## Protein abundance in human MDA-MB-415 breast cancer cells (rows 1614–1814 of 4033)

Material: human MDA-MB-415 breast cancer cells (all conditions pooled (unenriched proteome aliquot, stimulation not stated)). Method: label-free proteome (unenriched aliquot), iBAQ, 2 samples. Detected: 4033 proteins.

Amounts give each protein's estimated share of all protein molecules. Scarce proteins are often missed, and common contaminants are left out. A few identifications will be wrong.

rank	symbol	share (ppm)
1614	PTGIS	61
1615	TIGAR	61
1616	TIMM9	61
1617	SMN1	61
1618	APIP	61
1619	POLR2H	61
1620	ITGA3	60
1621	EPB41L1	60
1622	TRIP13	60
1623	NUDT9	60
1624	SF3B1	60
1625	KGD4	60
1626	SLC7A5	60
1627	IRF6	60
1628	UBA6	60
1629	NME3	60
1630	GCDH	60
1631	EXOSC4	60
1632	CNPY2	60
1633	SEPTIN8	60
1634	MRPL44	60
1635	METTL26	59
1636	PTPN11	59
1637	SUCLA2	59
1638	TUBG1/TUBG2	59
1639	UBA3	59
1640	ISOC1	59
1641	C11orf54	59
1642	CTNNA2	59
1643	TPM1	59
1644	OCIAD2	59
1645	GALK1	58
1646	ASCC1	58
1647	AIP	58
1648	UBL4A	58
1649	PRPSAP1	58
1650	VPS45	58
1651	UBE2Z	58
1652	MGLL	58
1653	MMAB	58
1654	SDHC	57
1655	GIPC1	57
1656	FAM136A	57
1657	EEFSEC	57
1658	TAX1BP3	57
1659	CPSF6	57
1660	LRPAP1	57
1661	RPS6KA1	57
1662	PMPCB	57
1663	HSPA14	57
1664	MAPK14	57
1665	MCM4	57
1666	CFDP1	56
1667	MTHFD2	56
1668	GPR107	56
1669	HNRNPUL2	56
1670	RBP1	56
1671	DBT	56
1672	TBCB	56
1673	ENAH	56
1674	ATP6AP1	56
1675	LCN2	56
1676	ZNG1A/ZNG1B	56
1677	PPIE	56
1678	FBL	56
1679	BCKDHA	56
1680	ASRGL1	55
1681	MMUT	55
1682	PADI3	55
1683	MRPS35	55
1684	DNAJC7	55
1685	TPP2	55
1686	TMEM126A	55
1687	U2AF1/U2AF1L4	55
1688	CLUH	55
1689	UAP1	55
1690	LGALSL	55
1691	KDM1A	55
1692	EWSR1	55
1693	PAFAH1B1	55
1694	PRKAR1A	55
1695	PNO1	54
1696	PNPT1	54
1697	PKP3	54
1698	GET4	54
1699	MRFAP1	54
1700	DHRS7	54
1701	AHNAK	54
1702	HUWE1	54
1703	FAHD1	54
1704	SLC35B2	53
1705	SDF2L1	53
1706	SRRM1	53
1707	TM9SF3	53
1708	CUL4B	53
1709	ATP6V1D	53
1710	DAZAP1	53
1711	MAPK3	53
1712	RRAS	53
1713	MRPL15	53
1714	KCTD12	53
1715	HINT3	53
1716	RPE/RPEL1	53
1717	IMPDH1	53
1718	PPP6C	53
1719	HPDL	53
1720	BST2	53
1721	CASP3	53
1722	EPCAM	53
1723	ATP6V0A1	53
1724	NUP93	53
1725	APOBEC3C/APOBEC3F/APOBEC3D	53
1726	TPBG	53
1727	CA8	53
1728	CCDC6	53
1729	RRBP1	53
1730	CORO1C	53
1731	GALNT6	52
1732	ARPC1A	52
1733	ASS1	52
1734	PRKAR2A	52
1735	QPRT	52
1736	SH3GLB1	52
1737	NENF	52
1738	NDUFV2	52
1739	SEL1L	51
1740	SMC2	51
1741	NDUFAF2	51
1742	TRA2A	51
1743	IL18	51
1744	HMBS	51
1745	PPIL3	51
1746	GOLPH3	51
1747	DFFA	51
1748	TM9SF4	51
1749	NUP62	51
1750	GYG1	51
1751	ELAC2	51
1752	AP3M1	51
1753	AGPS	50
1754	IFITM3	50
1755	FUCA1	50
1756	NUDT19	50
1757	TUBGCP2	50
1758	BDH1	50
1759	ANO10	50
1760	NUDCD3	50
1761	DAP3	50
1762	CKS1B	50
1763	EHD2	50
1764	SLC67A1	50
1765	DNAAF5	50
1766	GMDS	50
1767	WDR44	50
1768	LMOD1	50
1769	NUDT16	50
1770	NEDD4L	50
1771	DYNLT1	50
1772	KTN1	49
1773	WBP2	49
1774	MRPL16	49
1775	ENO2	49
1776	SRRT	49
1777	GSDMD	49
1778	LSM4	49
1779	STX12	49
1780	PYGL	49
1781	DCTD	49
1782	PARVA	49
1783	EIF6	49
1784	ICAM1	49
1785	SYNGR2	49
1786	SEC24A	49
1787	NUDT1	49
1788	EIF4A2	49
1789	IPO9	48
1790	RTN3	48
1791	MTA2	48
1792	ANKRD13A	48
1793	CLTB	48
1794	CDK5RAP3	48
1795	GUSB	48
1796	MKRN2	48
1797	NCSTN	48
1798	UCHL3	48
1799	UNC45A	47
1800	UBFD1	47
1801	BRI3BP	47
1802	ORMDL1/ORMDL2	47
1803	MRPL13	47
1804	NDUFB9	47
1805	CCDC124	47
1806	RBM12	47
1807	BRIX1	47
1808	TRAPPC2L	47
1809	NUDT2	47
1810	GOSR2	47
1811	RAE1	47
1812	NRAS	47
1813	MSI2	47
1814	MYO1B	47